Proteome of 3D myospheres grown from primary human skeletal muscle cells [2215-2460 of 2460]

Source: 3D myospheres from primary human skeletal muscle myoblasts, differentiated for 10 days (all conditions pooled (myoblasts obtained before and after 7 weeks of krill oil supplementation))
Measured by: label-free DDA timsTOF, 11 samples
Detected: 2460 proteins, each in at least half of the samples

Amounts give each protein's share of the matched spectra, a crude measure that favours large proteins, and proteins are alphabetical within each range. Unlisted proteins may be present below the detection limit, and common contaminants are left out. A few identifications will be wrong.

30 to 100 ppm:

| gene name | protein name |
| --- | --- |
| ABCB10 | ATP-binding cassette sub-family B member 10, mitochondrial |
| ABHD11 | sn-1-specific diacylglycerol lipase ABHD11 |
| ACAD8 | Isobutyryl-CoA dehydrogenase, mitochondrial |
| ACOT8 | Acyl-coenzyme A thioesterase 8 |
| ACTBL2 | Beta-actin-like protein 2 |
| ACTR10 | Actin-related protein 10 |
| ADAMTSL4 | ADAMTS-like protein 4 |
| ADK | Adenosine kinase |
| ALG12 | Dol-P-Man:Man(7)GlcNAc(2)-PP-Dol alpha-1,6-mannosyltransferase |
| ALG9 | Alpha-1,2-mannosyltransferase ALG9 |
| ALPL | Alkaline phosphatase, tissue-nonspecific isozyme |
| ANK2 | Ankyrin-2 |
| ANKRD17 | Ankyrin repeat domain-containing protein 17 |
| ANO6 | Anoctamin-6 |
| AP1G1 | AP-1 complex subunit gamma-1 |
| ARFGEF2 | Brefeldin A-inhibited guanine nucleotide-exchange protein 2 |
| ARHGEF1 | Rho guanine nucleotide exchange factor 1 |
| ARL6IP1 | ADP-ribosylation factor-like protein 6-interacting protein 1 |
| ASNS | Asparagine synthetase [glutamine-hydrolyzing] |
| ATAD3B | ATPase family AAA domain-containing protein 3B |
| ATP6AP1 | V-type proton ATPase subunit S1 |
| BCAT1 | Branched-chain-amino-acid aminotransferase, cytosolic |
| BCKDK | Branched-chain alpha-ketoacid dehydrogenase kinase |
| BCLAF1 | Bcl-2-associated transcription factor 1 |
| BIN1 | Myc box-dependent-interacting protein 1 |
| BLMH | Bleomycin hydrolase |
| BPNT2 | Golgi-resident adenosine 3',5'-bisphosphate 3'-phosphatase |
| BZW1 | eIF5-mimic protein 2 |
| C2CD2 | C2 domain-containing protein 2 |
| CARD19 | Caspase recruitment domain-containing protein 19 |
| CBX5 | Chromobox protein homolog 5 |
| CCS | Copper chaperone for superoxide dismutase |
| CDA | Cytidine deaminase |
| CHCHD4 | Mitochondrial intermembrane space import and assembly protein 40 |
| CHORDC1 | Cysteine and histidine-rich domain-containing protein 1 |
| CHPF2 | Chondroitin sulfate glucuronyltransferase |
| CLASP1 | CLIP-associating protein 1 |
| CLTA | Clathrin light chain A |
| CNN3 | Calponin-3 |
| CNPY3 | Protein canopy homolog 3 |
| COA4 | Cytochrome c oxidase assembly factor 4 homolog, mitochondrial |
| COMMD4 | COMM domain-containing protein 4 |
| COQ8A | Atypical kinase COQ8A, mitochondrial |
| CORO1B | Coronin-1B |
| COX6A1 | Cytochrome c oxidase subunit 6A1, mitochondrial |
| CPSF2 | Cleavage and polyadenylation specificity factor subunit 2 |
| CRKL | Crk-like protein |
| CSNK2A2 | Casein kinase II subunit alpha' |
| CTBS | Di-N-acetylchitobiase |
| CTPS1 | CTP synthase 1 |
| CUL2 | Cullin-2 |
| CUL4A | Cullin-4A |
| CYP7B1 | Cytochrome P450 7B1 |
| CZIB | CXXC motif containing zinc binding protein |
| DCUN1D1 | DCN1-like protein 1 |
| DDAH1 | N(G),N(G)-dimethylarginine dimethylaminohydrolase 1 |
| DDX23 | Probable ATP-dependent RNA helicase DDX23 |
| DGKA | Diacylglycerol kinase alpha |
| DIAPH1 | Protein diaphanous homolog 1 |
| DNAJC7 | DnaJ homolog subfamily C member 7 |
| DNASE2 | Deoxyribonuclease-2-alpha |
| DPY30 | Protein dpy-30 homolog |
| DYNLT3 | Dynein light chain Tctex-type 3 |
| EFHD2 | EF-hand domain-containing protein D2 |
| EFL1 | Elongation factor-like GTPase 1 |
| EIF2B4 | Translation initiation factor eIF2B subunit delta |
| EIF2B5 | Translation initiation factor eIF2B subunit epsilon |
| EMC7 | Endoplasmic reticulum membrane protein complex subunit 7 |
| EMC8 | ER membrane protein complex subunit 8 |
| EML2 | Echinoderm microtubule-associated protein-like 2 |
| EML3 | Echinoderm microtubule-associated protein-like 3 |
| EPB41L1 | Band 4.1-like protein 1 |
| EPS15 | Epidermal growth factor receptor substrate 15 |
| ERC1 | ELKS/Rab6-interacting/CAST family member 1 |
| EXOC5 | Exocyst complex component 5 |
| FAM20B | Glycosaminoglycan xylosylkinase |
| FARP1 | FERM, ARHGEF and pleckstrin domain-containing protein 1 |
| FAS | Tumor necrosis factor receptor superfamily member 6 |
| FGF2 | Fibroblast growth factor 2 |
| FNTA | Protein farnesyltransferase/geranylgeranyltransferase type-1 subunit alpha |
| FSTL1 | Follistatin-related protein 1 |
| FYN | Tyrosine-protein kinase Fyn |
| G3BP2 | Ras GTPase-activating protein-binding protein 2 |
| GALK1 | Galactokinase |
| GBF1 | Golgi-specific brefeldin A-resistance guanine nucleotide exchange factor 1 |
| GCAT | 2-amino-3-ketobutyrate coenzyme A ligase, mitochondrial |
| GDF15 | Growth/differentiation factor 15 |
| GLO1 | Lactoylglutathione lyase |
| GLYR1 | Cytokine-like nuclear factor N-PAC |
| GM2A | Ganglioside GM2 activator |
| GMPPA | Mannose-1-phosphate guanylyltransferase regulatory subunit alpha |
| GOLGA5 | Golgin subfamily A member 5 |
| GRWD1 | Glutamate-rich WD repeat-containing protein 1 |
| GTF2H4 | General transcription factor IIH subunit 4 |
| HARS2 | Histidine--tRNA ligase, mitochondrial |
| HDDC2 | 5'-deoxynucleotidase HDDC2 |
| HMGA1 | High mobility group protein HMG-I/HMG-Y |
| HNMT | Histamine N-methyltransferase |
| HNRNPLL | Heterogeneous nuclear ribonucleoprotein L-like |
| HSPA2 | Heat shock-related 70 kDa protein 2 |
| HSPB2 | Heat shock protein beta-2 |
| IFIT1 | Antiviral innate immune response effector IFIT1 |
| IFIT5 | Interferon-induced protein with tetratricopeptide repeats 5 |
| IGFBP7 | Insulin-like growth factor-binding protein 7 |
| IGSF8 | Immunoglobulin superfamily member 8 |
| IPO9 | Importin-9 |
| JAK1 | Tyrosine-protein kinase JAK1 |
| KDELR2 | ER lumen protein-retaining receptor 2 |
| KGD4 | Alpha-ketoglutarate dehydrogenase component 4 |
| KHDRBS1 | KH domain-containing, RNA-binding, signal transduction-associated protein 1 |
| KIAA2013 | Uncharacterized protein KIAA2013 |
| KIF2A | Kinesin-like protein KIF2A |
| KRR1 | KRR1 small subunit processome component homolog |
| LIMS3 | LIM and senescent cell antigen-like-containing domain protein 3 |
| LMAN2L | VIP36-like protein |
| LPP | Lipoma-preferred partner |
| LSM2 | U6 snRNA-associated Sm-like protein LSm2 |
| LSM4 | U6 snRNA-associated Sm-like protein LSm4 |
| MAD1L1 | Mitotic spindle assembly checkpoint protein MAD1 |
| MAN1A1 | Mannosyl-oligosaccharide 1,2-alpha-mannosidase IA |
| MAN1B1 | Endoplasmic reticulum mannosyl-oligosaccharide 1,2-alpha-mannosidase |
| MAOB | Amine oxidase [flavin-containing] B |
| MARS2 | Methionine--tRNA ligase, mitochondrial |
| MCAT | Malonyl-CoA-acyl carrier protein transacylase, mitochondrial |
| MECR | Enoyl-[acyl-carrier-protein] reductase, mitochondrial |
| MEDAG | Mesenteric estrogen-dependent adipogenesis protein |
| MEST | Mesoderm-specific transcript homolog protein |
| METTL9 | Protein-L-histidine N-pros-methyltransferase |
| MFF | Mitochondrial fission factor |
| MFN2 | Mitofusin-2 |
| MGLL | Monoglyceride lipase |
| MLST8 | Target of rapamycin complex subunit LST8 |
| MOB1B | MOB kinase activator 1B |
| MPZL1 | Myelin protein zero-like protein 1 |
| MRPL1 | Large ribosomal subunit protein uL1m |
| MRPL20 | Large ribosomal subunit protein bL20m |
| MRPL43 | Large ribosomal subunit protein mL43 |
| MRPL47 | Large ribosomal subunit protein uL29m |
| MRPS15 | Small ribosomal subunit protein uS15m |
| MRPS26 | Small ribosomal subunit protein mS26 |
| MSRB2 | Methionine-R-sulfoxide reductase B2, mitochondrial |
| MTA2 | Metastasis-associated protein MTA2 |
| MTFR1L | Mitochondrial fission regulator 1-like |
| MTOR | Serine/threonine-protein kinase mTOR |
| MXRA8 | Matrix remodeling-associated protein 8 |
| MYG1 | MYG1 exonuclease |
| NCOA5 | Nuclear receptor coactivator 5 |
| NDUFB3 | NADH dehydrogenase [ubiquinone] 1 beta subcomplex subunit 3 |
| NDUFS5 | NADH dehydrogenase [ubiquinone] iron-sulfur protein 5 |
| NEK9 | Serine/threonine-protein kinase Nek9 |
| NEMF | Ribosome quality control complex subunit NEMF |
| NFIX | Nuclear factor 1 X-type |
| NFU1 | NFU1 iron-sulfur cluster scaffold homolog, mitochondrial |
| NOL11 | Nucleolar protein 11 |
| NSA2 | Ribosome biogenesis protein NSA2 homolog |
| NTMT1 | N-terminal Xaa-Pro-Lys N-methyltransferase 1 |
| NUCB2 | Nucleobindin-2 |
| NUDCD2 | NudC domain-containing protein 2 |
| ODR4 | Protein odr-4 homolog |
| OSBPL3 | Oxysterol-binding protein-related protein 3 |
| PACSIN2 | Protein kinase C and casein kinase substrate in neurons protein 2 |
| PALS2 | Protein PALS2 |
| PCNA | Proliferating cell nuclear antigen |
| PDGFRA | Platelet-derived growth factor receptor alpha |
| PES1 | Pescadillo homolog |
| PFAS | Phosphoribosylformylglycinamidine synthase |
| PFDN1 | Prefoldin subunit 1 |
| PFDN4 | Prefoldin subunit 4 |
| PIGU | GPI-anchor transamidase component PIGU |
| PITPNB | Phosphatidylinositol transfer protein beta isoform |
| PLA2G15 | Lysosomal phospholipase A and acyltransferase |
| POLR2A | DNA-directed RNA polymerase II subunit RPB1 |
| POTEF | POTE ankyrin domain family member F |
| PPID | Peptidyl-prolyl cis-trans isomerase D |
| PPIL3 | Peptidyl-prolyl cis-trans isomerase-like 3 |
| PPOX | Protoporphyrinogen oxidase |
| PRG4 | Proteoglycan 4 |
| PRKAB2 | 5'-AMP-activated protein kinase subunit beta-2 |
| PRP4K | Serine/threonine-protein kinase PRP4 homolog |
| PRPSAP1 | Phosphoribosyl pyrophosphate synthase-associated protein 1 |
| PSMG1 | Proteasome assembly chaperone 1 |
| PTGR3 | Prostaglandin reductase 3 |
| PTPA | Serine/threonine-protein phosphatase 2A activator |
| PTPN23 | Tyrosine-protein phosphatase non-receptor type 23 |
| QKI | KH domain-containing RNA-binding protein QKI |
| QNG1 | Queuosine 5'-phosphate N-glycosylase/hydrolase |
| QSOX1 | Sulfhydryl oxidase 1 |
| RAB3GAP2 | Rab3 GTPase-activating protein non-catalytic subunit |
| RAP2C | Ras-related protein Rap-2c |
| RCC1L | RCC1-like G exchanging factor-like protein |
| REXO2 | Oligoribonuclease, mitochondrial |
| RRP7A | Ribosomal RNA-processing protein 7 homolog A |
| SARNP | SAP domain-containing ribonucleoprotein |
| SCRIB | Protein scribble homolog |
| SEC24A | Protein transport protein Sec24A |
| SEC62 | Translocation protein SEC62 |
| SERPINF1 | Pigment epithelium-derived factor |
| SF3A2 | Splicing factor 3A subunit 2 |
| SIGMAR1 | Sigma non-opioid intracellular receptor 1 |
| SIRT5 | NAD-dependent protein deacylase sirtuin-5, mitochondrial |
| SLC15A4 | Solute carrier family 15 member 4 |
| SLC33A1 | Acetyl-coenzyme A transporter 1 |
| SLC38A10 | Solute carrier family 38 member 10 |
| SMARCC2 | SWI/SNF complex subunit SMARCC2 |
| SMCHD1 | Structural maintenance of chromosomes flexible hinge domain-containing protein 1 |
| SNF8 | Vacuolar-sorting protein SNF8 |
| SNTB1 | Beta-1-syntrophin |
| SPPL2A | Signal peptide peptidase-like 2A |
| SRPK1 | SRSF protein kinase 1 |
| SRRM2 | Serine/arginine repetitive matrix protein 2 |
| STAG2 | Cohesin subunit SA-2 |
| STIM1 | Stromal interaction molecule 1 |
| SUPT5H | Transcription elongation factor SPT5 |
| SWAP70 | Switch-associated protein 70 |
| SYNE1 | Nesprin-1 |
| SYNE3 | Nesprin-3 |
| TACO1 | Translational activator of cytochrome c oxidase 1 |
| TAP2 | Antigen peptide transporter 2 |
| TBC1D13 | TBC1 domain family member 13 |
| TBC1D15 | TBC1 domain family member 15 |
| TCEA1 | Transcription elongation factor A protein 1 |
| TFB2M | Dimethyladenosine transferase 2, mitochondrial |
| THEM4 | Acyl-coenzyme A thioesterase THEM4 |
| THEM6 | Protein THEM6 |
| THOP1 | Thimet oligopeptidase |
| TIMM21 | Mitochondrial import inner membrane translocase subunit Tim21 |
| TIMMDC1 | Complex I assembly factor TIMMDC1, mitochondrial |
| TJP1 | Tight junction protein 1 |
| TM9SF4 | Transmembrane 9 superfamily member 4 |
| TMEM192 | Transmembrane protein 192 |
| TMEM201 | Transmembrane protein 201 |
| TNNC1 | Troponin C, slow skeletal and cardiac muscles |
| TNS3 | Tensin-3 |
| TOR1B | Torsin-1B |
| TPRG1L | Tumor protein p63-regulated gene 1-like protein |
| TRIM21 | E3 ubiquitin-protein ligase TRIM21 |
| TSN | Translin |
| TXNRD2 | Thioredoxin reductase 2, mitochondrial |
| UBA2 | SUMO-activating enzyme subunit 2 |
| UFD1 | Ubiquitin recognition factor in ER-associated degradation protein 1 |
| UPP1 | Uridine phosphorylase 1 |
| UROD | Uroporphyrinogen decarboxylase |
| USP39 | Ubiquitin carboxyl-terminal hydrolase 39 |
| VASN | Vasorin |
| VASP | Vasodilator-stimulated phosphoprotein |
| WDR75 | WD repeat-containing protein 75 |